Gallus gallus ASPM (Uncharacterized protein)

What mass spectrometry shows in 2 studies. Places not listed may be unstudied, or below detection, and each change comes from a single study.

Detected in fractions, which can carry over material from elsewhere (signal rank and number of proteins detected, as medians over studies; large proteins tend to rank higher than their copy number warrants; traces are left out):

- DT40 cells, chromatin — rank 510 of 4200 (1 study)

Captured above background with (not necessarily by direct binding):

- anti-GFP pull-down of PCM1-GFP vs IgG control pull-down — pull-downs of centriolar satellites from sucrose gradient fractions of chicken DT40 cells expressing PCM1-GFP — quantified only in anti-GFP PCM1 (n=5)
- anti-GFP pull-down of PCM1-GFP vs IgG control pull-down, in STIL knockout cells — pull-downs of centriolar satellites from sucrose gradient fractions of chicken STIL knockout DT40 cells expressing PCM1-GFP — quantified only in anti-GFP PCM1 (n=4)
- anti-GFP pull-down of PCM1-GFP vs IgG control pull-down, in CEP152 knockout cells — pull-downs of centriolar satellites from sucrose gradient fractions of chicken CEP152 knockout DT40 cells expressing PCM1-GFP — quantified only in anti-GFP PCM1 (n=3)